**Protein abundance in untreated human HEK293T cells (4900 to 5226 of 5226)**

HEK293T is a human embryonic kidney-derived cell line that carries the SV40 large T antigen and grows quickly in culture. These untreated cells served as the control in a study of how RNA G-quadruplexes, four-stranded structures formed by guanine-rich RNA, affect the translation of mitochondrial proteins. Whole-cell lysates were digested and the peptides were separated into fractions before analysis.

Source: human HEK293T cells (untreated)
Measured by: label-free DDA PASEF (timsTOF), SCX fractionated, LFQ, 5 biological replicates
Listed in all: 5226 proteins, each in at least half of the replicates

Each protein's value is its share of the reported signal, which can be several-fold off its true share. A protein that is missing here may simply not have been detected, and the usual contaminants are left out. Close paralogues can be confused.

4900. Trans-3-hydroxy-L-proline dehydratase (L3HYPDH) | 5.9 ppm
4901. Formin-like protein 2 (FMNL2) | 5.9 ppm
4902. Poliovirus receptor (PVR) | 5.9 ppm
4903. Ubiquinone biosynthesis monooxygenase COQ6, mitochondrial (COQ6) | 5.9 ppm
4904. Transcription factor JunD (JUND) | 5.9 ppm
4905. Cytoplasmic tRNA 2-thiolation protein 1 (CTU1) | 5.9 ppm
4906. Protein ARK2N (ARK2N) | 5.9 ppm
4907. Coiled-coil domain-containing protein 138 (CCDC138) | 5.9 ppm
4908. Protein SHQ1 homolog (SHQ1) | 5.9 ppm
4909. Receptor-type tyrosine-protein phosphatase alpha (PTPRA) | 5.8 ppm
4910. Centriole and centriolar satellite protein OFD1 (OFD1) | 5.8 ppm
4911. DBH-like monooxygenase protein 1 (MOXD1) | 5.8 ppm
4912. Coiled-coil domain-containing protein 186 (CCDC186) | 5.8 ppm
4913. Large ribosomal subunit protein mL51 (MRPL51) | 5.7 ppm
4914. Proteasome assembly chaperone 2 (PSMG2) | 5.7 ppm
4915. Cytochrome c oxidase subunit 6C (COX6C) | 5.7 ppm
4916. Transcription regulator protein BACH1 (BACH1) | 5.7 ppm
4917. Mitochondrial import inner membrane translocase subunit Tim17-A (TIMM17A) | 5.7 ppm
4918. Adenylyl cyclase-associated protein 2 (CAP2) | 5.7 ppm
4919. Alpha/beta hydrolase domain-containing protein 17B (ABHD17B) | 5.7 ppm
4920. E3 ubiquitin-protein ligase UHRF2 (UHRF2) | 5.7 ppm
4921. Transcription factor 12 (TCF12) | 5.7 ppm
4922. Dephospho-CoA kinase domain-containing protein (DCAKD) | 5.7 ppm
4923. WD repeat domain phosphoinositide-interacting protein 3 (WDR45B) | 5.6 ppm
4924. Dual specificity tyrosine-phosphorylation-regulated kinase 1A (DYRK1A) | 5.6 ppm
4925. Mediator of RNA polymerase II transcription subunit 6 (MED6) | 5.6 ppm
4926. UPF0696 protein C11orf68 (C11orf68) | 5.6 ppm
4927. Mitochondrial ornithine transporter 1 (SLC25A15) | 5.6 ppm
4928. Protein SCAI (SCAI) | 5.6 ppm
4929. Capping protein, Arp2/3 and myosin-I linker protein 2 (CARMIL2) | 5.6 ppm
4930. Son of sevenless homolog 1 (SOS1) | 5.5 ppm
4931. Probable E3 ubiquitin-protein ligase HECTD4 (HECTD4) | 5.5 ppm
4932. Protein SPT2 homolog (SPTY2D1) | 5.5 ppm
4933. Coiled-coil domain-containing protein 14 (CCDC14) | 5.5 ppm
4934. Protein wntless homolog (WLS) | 5.5 ppm
4935. Collagen alpha-2(IV) chain (COL4A2) | 5.5 ppm
4936. Prolyl 3-hydroxylase 3 (P3H3) | 5.5 ppm
4937. Ankyrin repeat domain-containing protein 13A (ANKRD13A) | 5.4 ppm
4938. DnaJ homolog subfamily B member 5 (DNAJB5) | 5.4 ppm
4939. Angiomotin-like protein 1 (AMOTL1) | 5.4 ppm
4940. Zinc finger protein 703 (ZNF703) | 5.4 ppm
4941. U5 small nuclear ribonucleoprotein TSSC4 (TSSC4) | 5.4 ppm
4942. Proline-serine-threonine phosphatase-interacting protein 2 (PSTPIP2) | 5.3 ppm
4943. Adiponectin receptor protein 1 (ADIPOR1) | 5.3 ppm
4944. Zinc finger CCHC-type and RNA-binding motif-containing protein 1 (ZCRB1) | 5.3 ppm
4945. N-sulphoglucosamine sulphohydrolase (SGSH) | 5.3 ppm
4946. BTB/POZ domain-containing protein KCTD15 (KCTD15) | 5.3 ppm
4947. DDB1- and CUL4-associated factor 6 (DCAF6) | 5.3 ppm
4948. Dimethyladenosine transferase 1, mitochondrial (TFB1M) | 5.3 ppm
4949. Transcription initiation factor TFIID subunit 12 (TAF12) | 5.3 ppm
4950. Ras-related protein Rap-2a (RAP2A) | 5.2 ppm
4951. GPI ethanolamine phosphate transferase 2, catalytic subunit (PIGG) | 5.2 ppm
4952. Ninein (NIN) | 5.2 ppm
4953. Tyrosyl-DNA phosphodiesterase 1 (TDP1) | 5.2 ppm
4954. Grancalcin (GCA) | 5.2 ppm
4955. Non-structural maintenance of chromosomes element 4 homolog A (NSMCE4A) | 5.1 ppm
4956. von Hippel-Lindau disease tumor suppressor (VHL) | 5.1 ppm
4957. Centromere protein L (CENPL) | 5.1 ppm
4958. rRNA N(6)-adenosine-methyltransferase METTL5 (METTL5) | 5.1 ppm
4959. Histone-lysine N-methyltransferase SETMAR (SETMAR) | 5.1 ppm
4960. Laminin subunit beta-2 (LAMB2) | 5.1 ppm
4961. Serine beta-lactamase-like protein LACTB, mitochondrial (LACTB) | 5.1 ppm
4962. AT-rich interactive domain-containing protein 4A (ARID4A) | 5.1 ppm
4963. UBX domain-containing protein 6 (UBXN6) | 5 ppm
4964. Small ribosomal subunit protein bS1m (MRPS28) | 5 ppm
4965. Netrin receptor UNC5C (UNC5C) | 5 ppm
4966. 1-acyl-sn-glycerol-3-phosphate acyltransferase epsilon (AGPAT5) | 5 ppm
4967. Malonate--CoA ligase ACSF3, mitochondrial (ACSF3) | 5 ppm
4968. RalA-binding protein 1 (RALBP1) | 5 ppm
4969. Pogo transposable element with KRAB domain (POGK) | 5 ppm
4970. Phenylalanine--tRNA ligase, mitochondrial (FARS2) | 5 ppm
4971. Syndecan-4 (SDC4) | 5 ppm
4972. Phosphatidylinositol-3,5-bisphosphate 3-phosphatase MTMR14 (MTMR14) | 5 ppm
4973. Forkhead box protein K2 (FOXK2) | 5 ppm
4974. Probable bifunctional dTTP/UTP pyrophosphatase/methyltransferase protein (ASMTL) | 5 ppm
4975. 2-oxoisovalerate dehydrogenase subunit alpha, mitochondrial (BCKDHA) | 5 ppm
4976. 2-(3-amino-3-carboxypropyl)histidine synthase subunit 1 (DPH1) | 5 ppm
4977. Zinc finger protein with KRAB and SCAN domains 4 (ZKSCAN4) | 4.9 ppm
4978. Unconventional myosin-XVIIIa (MYO18A) | 4.9 ppm
4979. Bis(5'-nucleosyl)-tetraphosphatase [asymmetrical] (NUDT2) | 4.9 ppm
4980. WD repeat-containing protein 35 (WDR35) | 4.9 ppm
4981. Enoyl-[acyl-carrier-protein] reductase, mitochondrial (MECR) | 4.9 ppm
4982. Cytochrome b (MT-CYB) | 4.9 ppm
4983. Unconventional myosin-Va (MYO5A) | 4.9 ppm
4984. Gem-associated protein 8 (GEMIN8) | 4.9 ppm
4985. Hydroxymethylglutaryl-CoA lyase, mitochondrial (HMGCL) | 4.9 ppm
4986. Transcriptional activator GLI3 (GLI3) | 4.9 ppm
4987. Histone deacetylase complex subunit SAP130 (SAP130) | 4.8 ppm
4988. Max-like protein X (MLX) | 4.8 ppm
4989. Interferon gamma receptor 1 (IFNGR1) | 4.8 ppm
4990. Triacylglycerol hydrolase DDHD2 (DDHD2) | 4.8 ppm
4991. Holliday junction recognition protein (HJURP) | 4.8 ppm
4992. Protein lin-54 homolog (LIN54) | 4.8 ppm
4993. Bisphosphoglycerate mutase (BPGM) | 4.8 ppm
4994. NEDD4-binding protein 1 (N4BP1) | 4.7 ppm
4995. Aftiphilin (AFTPH) | 4.7 ppm
4996. Constitutive coactivator of PPAR-gamma-like protein 2 (FAM120C) | 4.7 ppm
4997. F-actin-uncapping protein LRRC16A (CARMIL1) | 4.7 ppm
4998. Serine/threonine-protein phosphatase CPPED1 (CPPED1) | 4.7 ppm
4999. Rab9 effector protein with kelch motifs (RABEPK) | 4.7 ppm
5000. 3'-5' RNA nuclease TATDN2 (TATDN2) | 4.7 ppm
5001. Cytochrome c oxidase assembly protein COX11, mitochondrial (COX11) | 4.6 ppm
5002. D-glucuronyl C5-epimerase (GLCE) | 4.6 ppm
5003. Protein cordon-bleu (COBL) | 4.6 ppm
5004. Vacuolar protein sorting-associated protein 41 homolog (VPS41) | 4.6 ppm
5005. Transcription elongation factor, mitochondrial (TEFM) | 4.6 ppm
5006. Tectonic-3 (TCTN3) | 4.6 ppm
5007. Tetratricopeptide repeat protein 7B (TTC7B) | 4.6 ppm
5008. Rho GTPase-activating protein 29 (ARHGAP29) | 4.6 ppm
5009. Leucine-rich repeats and immunoglobulin-like domains protein 1 (LRIG1) | 4.6 ppm
5010. RNA-binding protein MEX3A (MEX3A) | 4.6 ppm
5011. BLOC-2 complex member HPS6 (HPS6) | 4.5 ppm
5012. Zinc transporter 7 (SLC30A7) | 4.5 ppm
5013. High mobility group protein 20A (HMG20A) | 4.5 ppm
5014. Consortin (CNST) | 4.5 ppm
5015. Zinc finger HIT domain-containing protein 3 (ZNHIT3) | 4.5 ppm
5016. MIT domain-containing protein 1 (MITD1) | 4.5 ppm
5017. Protein Wnt-5a (WNT5A/WNT5B) | 4.5 ppm
5018. Cytoplasmic tRNA 2-thiolation protein 2 (CTU2) | 4.4 ppm
5019. E3 ubiquitin-protein ligase TRIM32 (TRIM32) | 4.4 ppm
5020. Zinc finger protein with KRAB and SCAN domains 8 (ZKSCAN8) | 4.4 ppm
5021. Protein FAM83H (FAM83H) | 4.4 ppm
5022. Probable proline--tRNA ligase, mitochondrial (PARS2) | 4.4 ppm
5023. Transcription factor IIIB 90 kDa subunit (BRF1) | 4.4 ppm
5024. Activating signal cointegrator 1 complex subunit 1 (ASCC1) | 4.4 ppm
5025. Neuroepithelial cell-transforming gene 1 protein (NET1) | 4.4 ppm
5026. Breast cancer type 2 susceptibility protein (BRCA2) | 4.4 ppm
5027. Protein furry homolog-like (FRYL) | 4.4 ppm
5028. HEAT repeat-containing protein 5A (HEATR5A) | 4.4 ppm
5029. C-type mannose receptor 2 (MRC2) | 4.4 ppm
5030. Cyclic AMP-dependent transcription factor ATF-3 (ATF3) | 4.3 ppm
5031. F-box only protein 30 (FBXO30) | 4.3 ppm
5032. GATOR2 complex protein WDR59 (WDR59) | 4.3 ppm
5033. Cytosolic phospholipase A2 (PLA2G4A) | 4.3 ppm
5034. Zinc finger transcription factor Trps1 (TRPS1) | 4.3 ppm
5035. Ras-related protein Rab-22A (RAB22A) | 4.3 ppm
5036. Pleckstrin homology domain-containing family A member 1 (PLEKHA1) | 4.3 ppm
5037. MAGUK p55 subfamily member 7 (MPP7) | 4.3 ppm
5038. Kelch repeat and BTB domain-containing protein 6 (KBTBD6) | 4.3 ppm
5039. Folliculin (FLCN) | 4.2 ppm
5040. Inositol 1,4,5-trisphosphate-gated calcium channel ITPR3 (ITPR3) | 4.2 ppm
5041. Vascular endothelial zinc finger 1 (VEZF1) | 4.2 ppm
5042. Zinc transporter ZIP6 (SLC39A6) | 4.2 ppm
5043. Serine/threonine-protein kinase tousled-like 1 (TLK1) | 4.2 ppm
5044. Nicotinate-nucleotide pyrophosphorylase [carboxylating] (QPRT) | 4.2 ppm
5045. Endoplasmic reticulum-Golgi intermediate compartment protein 2 (ERGIC2) | 4.2 ppm
5046. Pseudouridylate synthase PUS7L (PUS7L) | 4.2 ppm
5047. Centromere protein I (CENPI) | 4.2 ppm
5048. Integrin alpha-V (ITGAV) | 4.2 ppm
5049. Bromodomain and PHD finger-containing protein 3 (BRPF3) | 4.2 ppm
5050. Cytochrome b5 reductase 4 (CYB5R4) | 4.1 ppm
5051. Malonyl-CoA decarboxylase, mitochondrial (MLYCD) | 4.1 ppm
5052. Glycerophosphocholine phosphodiesterase GPCPD1 (GPCPD1) | 4.1 ppm
5053. Carnitine O-acetyltransferase (CRAT) | 4 ppm
5054. E3 ubiquitin-protein ligase MGRN1 (MGRN1) | 4 ppm
5055. Protocadherin-7 (PCDH7) | 4 ppm
5056. Tyrosine-protein kinase ABL1 (ABL1) | 4 ppm
5057. Barrier-to-autointegration factor (BANF1) | 4 ppm
5058. Cdc42-interacting protein 4 (TRIP10) | 4 ppm
5059. Cullin-7 (CUL7) | 3.9 ppm
5060. Epidermal growth factor receptor (EGFR) | 3.9 ppm
5061. Phosphatidylserine decarboxylase proenzyme, mitochondrial (PISD) | 3.9 ppm
5062. Mitofusin-1 (MFN1) | 3.9 ppm
5063. Lysine-specific demethylase 4D (KDM4D) | 3.9 ppm
5064. Homeobox protein engrailed-2 (EN2) | 3.9 ppm
5065. Starch-binding domain-containing protein 1 (STBD1) | 3.9 ppm
5066. Zinc finger protein 592 (ZNF592) | 3.9 ppm
5067. Gasdermin-E (GSDME) | 3.9 ppm
5068. Folylpolyglutamate synthase, mitochondrial (FPGS) | 3.9 ppm
5069. Copper transport protein ATOX1 (ATOX1) | 3.9 ppm
5070. Ras-related protein Rab-9B (RAB9B) | 3.8 ppm
5071. Mesoderm induction early response protein 3 (MIER3) | 3.8 ppm
5072. Myotubularin-related protein 9 (MTMR9) | 3.8 ppm
5073. 1-phosphatidylinositol 4,5-bisphosphate phosphodiesterase eta-1 (PLCH1) | 3.8 ppm
5074. WD repeat-containing protein 55 (WDR55) | 3.8 ppm
5075. Zinc finger MYND domain-containing protein 11 (ZMYND11) | 3.8 ppm
5076. Autophagy-related protein 13 (ATG13) | 3.7 ppm
5077. Polycomb group RING finger protein 3 (PCGF3) | 3.7 ppm
5078. Acyl-coenzyme A thioesterase 9, mitochondrial (ACOT9) | 3.7 ppm
5079. Nuclear protein AMMECR1 (AMMECR1) | 3.6 ppm
5080. Peptide deformylase, mitochondrial (PDF) | 3.6 ppm
5081. Beta-1,4-galactosyltransferase 1 (B4GALT1) | 3.6 ppm
5082. Intraflagellar transport protein 172 homolog (IFT172) | 3.6 ppm
5083. Tudor domain-containing protein 3 (TDRD3) | 3.6 ppm
5084. Dysbindin (DTNBP1) | 3.6 ppm
5085. Adapter SH3BGRL (SH3BGRL) | 3.6 ppm
5086. Man(5)GlcNAc(2)-PP-dolichol translocation protein RFT1 (RFT1) | 3.6 ppm
5087. Peroxisomal membrane protein PEX16 (PEX16) | 3.6 ppm
5088. 5'(3')-deoxyribonucleotidase, cytosolic type (NT5C) | 3.6 ppm
5089. EKC/KEOPS complex subunit TPRKB (TPRKB) | 3.5 ppm
5090. Transmembrane protein 131 (TMEM131) | 3.5 ppm
5091. Transcriptional adapter 2-beta (TADA2B) | 3.5 ppm
5092. MAD2L1-binding protein (MAD2L1BP) | 3.5 ppm
5093. Krev interaction trapped protein 1 (KRIT1) | 3.5 ppm
5094. Myocardin-related transcription factor B (MRTFB) | 3.5 ppm
5095. Nuclear receptor corepressor 2 (NCOR2) | 3.4 ppm
5096. Gamma-tubulin complex component 6 (TUBGCP6) | 3.4 ppm
5097. Dual specificity protein kinase CLK3 (CLK3) | 3.4 ppm
5098. Protein FAM83D (FAM83D) | 3.4 ppm
5099. Mucosa-associated lymphoid tissue lymphoma translocation protein 1 (MALT1) | 3.4 ppm
5100. Protein arginine N-methyltransferase 6 (PRMT6) | 3.4 ppm
5101. WD repeat-containing protein 7 (WDR7) | 3.4 ppm
5102. Pre-B-cell leukemia transcription factor-interacting protein 1 (PBXIP1) | 3.4 ppm
5103. TGF-beta receptor type-1 (TGFBR1) | 3.4 ppm
5104. FMR1-interacting protein NUFIP1 (NUFIP1) | 3.3 ppm
5105. Nucleoside diphosphate kinase 6 (NME6) | 3.3 ppm
5106. BRD4-interacting chromatin-remodeling complex-associated protein (BICRA) | 3.3 ppm
5107. Polycomb group RING finger protein 5 (PCGF5) | 3.3 ppm
5108. Inositol polyphosphate-4-phosphatase type I A (INPP4A) | 3.3 ppm
5109. Sal-like protein 1 (SALL1) | 3.3 ppm
5110. WD repeat domain-containing protein 83 (WDR83) | 3.3 ppm
5111. Protein O-linked-mannose beta-1,4-N-acetylglucosaminyltransferase 2 (POMGNT2) | 3.2 ppm
5112. Uncharacterized protein C3orf38 (C3orf38) | 3.2 ppm
5113. Protein FAM210B, mitochondrial (FAM210B) | 3.2 ppm
5114. SH3 and PX domain-containing protein 2A (SH3PXD2A) | 3.2 ppm
5115. Tax1-binding protein 1 (TAX1BP1) | 3.2 ppm
5116. Bromodomain-containing protein 9 (BRD9) | 3.2 ppm
5117. Solute carrier family 12 member 7 (SLC12A7) | 3.1 ppm
5118. Nucleotide exchange factor SIL1 (SIL1) | 3.1 ppm
5119. LETM1 domain-containing protein 1 (LETMD1) | 3.1 ppm
5120. Misshapen-like kinase 1 (MINK1) | 3.1 ppm
5121. 5-azacytidine-induced protein 2 (AZI2) | 3.1 ppm
5122. Glucocorticoid modulatory element-binding protein 2 (GMEB2) | 3.1 ppm
5123. Gasdermin-A (GSDMA) | 3.1 ppm
5124. Translation initiation factor IF-3, mitochondrial (MTIF3) | 3.1 ppm
5125. Biotinidase (BTD) | 3.1 ppm
5126. Exostosin-2 (EXT2) | 3.1 ppm
5127. Centrosomal protein of 170 kDa protein B (CEP170B) | 3 ppm
5128. Agrin (AGRN) | 3 ppm
5129. Leucine-rich repeats and immunoglobulin-like domains protein 2 (LRIG2) | 3 ppm
5130. Uncharacterized protein CXorf38 (CXorf38) | 3 ppm
5131. Ribosomal protein S6 kinase beta-1 (RPS6KB1/RPS6KB2) | 2.9 ppm
5132. E3 ubiquitin-protein ligase TRAF7 (TRAF7) | 2.9 ppm
5133. F-box only protein 5 (FBXO5) | 2.9 ppm
5134. Ubinuclein-1 (UBN1) | 2.9 ppm
5135. Disco-interacting protein 2 homolog A (DIP2A) | 2.9 ppm
5136. Interferon regulatory factor 3 (IRF3) | 2.9 ppm
5137. Non-receptor tyrosine-protein kinase TYK2 (TYK2) | 2.8 ppm
5138. Neogenin (NEO1) | 2.8 ppm
5139. Angiogenic factor with G patch and FHA domains 1 (AGGF1) | 2.8 ppm
5140. Tumor necrosis factor receptor superfamily member 6 (FAS) | 2.8 ppm
5141. Peroxisomal bifunctional enzyme (EHHADH) | 2.8 ppm
5142. [Pyruvate dehydrogenase (acetyl-transferring)] kinase isozyme 2, mitochondrial (PDK2) | 2.8 ppm
5143. Leucine-rich repeat and fibronectin type III domain-containing protein 1 (LRFN1) | 2.8 ppm
5144. PRKR-interacting protein 1 (PRKRIP1) | 2.8 ppm
5145. Sodium/hydrogen exchanger 6 (SLC9A6) | 2.7 ppm
5146. E3 ubiquitin-protein ligase synoviolin (SYVN1) | 2.7 ppm
5147. Protein lin-9 homolog (LIN9) | 2.7 ppm
5148. TCF3 fusion partner (TFPT) | 2.7 ppm
5149. Inhibitor of nuclear factor kappa-B kinase subunit beta (IKBKB) | 2.7 ppm
5150. E3 ubiquitin-protein ligase RNF123 (RNF123) | 2.7 ppm
5151. Phospholipid-transporting ATPase IH (ATP11A) | 2.7 ppm
5152. Afadin- and alpha-actinin-binding protein (SSX2IP) | 2.7 ppm
5153. Cytoplasmic polyadenylation element-binding protein 4 (CPEB4) | 2.7 ppm
5154. BRCA2-interacting transcriptional repressor EMSY (EMSY) | 2.7 ppm
5155. FH1/FH2 domain-containing protein 3 (FHOD3) | 2.6 ppm
5156. Dehydrogenase/reductase SDR family member 4 (DHRS4) | 2.6 ppm
5157. GDP-D-glucose phosphorylase 1 (GDPGP1) | 2.6 ppm
5158. Carbohydrate sulfotransferase 14 (CHST14) | 2.6 ppm
5159. HAUS augmin-like complex subunit 2 (HAUS2) | 2.6 ppm
5160. Haloacid dehalogenase-like hydrolase domain-containing protein 3 (HDHD3) | 2.6 ppm
5161. ATPase PAAT (PAAT) | 2.6 ppm
5162. Transmembrane protein 59 (TMEM59) | 2.6 ppm
5163. Sperm-associated antigen 1 (SPAG1) | 2.6 ppm
5164. Phosphatase and actin regulator 2 (PHACTR2) | 2.5 ppm
5165. Lysosomal phospholipase A and acyltransferase (PLA2G15) | 2.5 ppm
5166. Adrenocortical dysplasia protein homolog (ACD) | 2.5 ppm
5167. Acidic fibroblast growth factor intracellular-binding protein (FIBP) | 2.5 ppm
5168. Glypican-1 (GPC1) | 2.5 ppm
5169. Rhotekin-2 (RTKN2) | 2.5 ppm
5170. KN motif and ankyrin repeat domain-containing protein 2 (KANK2) | 2.5 ppm
5171. Transmembrane emp24 domain-containing protein 3 (TMED3) | 2.5 ppm
5172. Zinc-alpha-2-glycoprotein (AZGP1) | 2.5 ppm
5173. Phosphatidylserine lipase ABHD16A (ABHD16A) | 2.4 ppm
5174. BRCA1-associated RING domain protein 1 (BARD1) | 2.4 ppm
5175. F-box/WD repeat-containing protein 4 (FBXW4) | 2.4 ppm
5176. Zinc finger protein 711 (ZNF711) | 2.4 ppm
5177. Probable E3 ubiquitin-protein ligase HERC4 (HERC4) | 2.4 ppm
5178. Probable JmjC domain-containing histone demethylation protein 2C (JMJD1C) | 2.4 ppm
5179. Ceroid-lipofuscinosis neuronal protein 6 (CLN6) | 2.4 ppm
5180. Ragulator complex protein LAMTOR2 (LAMTOR2) | 2.4 ppm
5181. BCL-6 corepressor-like protein 1 (BCORL1) | 2.3 ppm
5182. Kinesin heavy chain isoform 5A (KIF5A) | 2.3 ppm
5183. Brefeldin A-inhibited guanine nucleotide-exchange protein 3 (ARFGEF3) | 2.3 ppm
5184. Mdm2-binding protein (MTBP) | 2.3 ppm
5185. Transcription factor E2F6 (E2F6) | 2.2 ppm
5186. NADH-ubiquinone oxidoreductase chain 5 (MT-ND5) | 2.2 ppm
5187. Nuclear factor of activated T-cells, cytoplasmic 3 (NFATC3) | 2.1 ppm
5188. Serine/threonine-protein kinase WNK2 (WNK2) | 2.1 ppm
5189. Protrudin (ZFYVE27) | 2.1 ppm
5190. Kelch domain-containing protein 3 (KLHDC3) | 2.1 ppm
5191. Transmembrane protein 14C (TMEM14C) | 2.1 ppm
5192. Deoxycytidylate deaminase (DCTD) | 2.1 ppm
5193. Zinc finger protein 618 (ZNF618) | 2 ppm
5194. Zinc finger protein OZF (ZNF146) | 2 ppm
5195. Macoilin (MACO1) | 2 ppm
5196. GRB2-associated-binding protein 1 (GAB1) | 2 ppm
5197. DmX-like protein 2 (DMXL2) | 2 ppm
5198. WD and tetratricopeptide repeats protein 1 (WDTC1) | 2 ppm
5199. Inositol-tetrakisphosphate 1-kinase (ITPK1) | 2 ppm
5200. FAST kinase domain-containing protein 1, mitochondrial (FASTKD1) | 1.9 ppm
5201. NLR family member X1 (NLRX1) | 1.9 ppm
5202. A-kinase anchor protein 10, mitochondrial (AKAP10) | 1.9 ppm
5203. RNA-binding E3 ubiquitin-protein ligase MEX3C (MEX3C) | 1.8 ppm
5204. Protein argonaute-1 (AGO1/AGO3) | 1.7 ppm
5205. BTB/POZ domain-containing protein KCTD17 (KCTD17) | 1.7 ppm
5206. Apolipoprotein L2 (APOL2) | 1.7 ppm
5207. Transcription initiation factor TFIID subunit 9 (TAF9) | 1.7 ppm
5208. Zinc finger and BTB domain-containing protein 43 (ZBTB43) | 1.7 ppm
5209. Ataxin-7-like protein 3 (ATXN7L3) | 1.6 ppm
5210. Kinesin-like protein KIF18A (KIF18A) | 1.6 ppm
5211. Inhibitor of growth protein 1 (ING1) | 1.6 ppm
5212. Cyclin-Y-like protein 1 (CCNYL1) | 1.6 ppm
5213. Protein Mis18-alpha (MIS18A) | 1.6 ppm
5214. High affinity cAMP-specific and IBMX-insensitive 3',5'-cyclic phosphodiesterase 8A (PDE8A) | 1.5 ppm
5215. Centrosomal protein of 128 kDa (CEP128) | 1.4 ppm
5216. Oxysterol-binding protein-related protein 6 (OSBPL6) | 1.3 ppm
5217. Nuclear prelamin A recognition factor (NARF) | 1.3 ppm
5218. Trimeric intracellular cation channel type B (TMEM38B) | 1.3 ppm
5219. Zinc finger protein 239 (ZNF239) | 1.2 ppm
5220. Trafficking protein particle complex subunit 2B (TRAPPC2B/TRAPPC2) | 1.2 ppm
5221. E3 ubiquitin-protein ligase COP1 (COP1) | 1.2 ppm
5222. Protein fem-1 homolog B (FEM1B) | 1 ppm
5223. Androgen-induced gene 1 protein (AIG1) | 1 ppm
5224. Zinc finger and BTB domain-containing protein 44 (ZBTB44) | 0.94 ppm
5225. DnaJ homolog subfamily C member 25 (DNAJC25) | 0.88 ppm
5226. Myocyte-specific enhancer factor 2C (MEF2C/MEF2D/MEF2A) | 0.73 ppm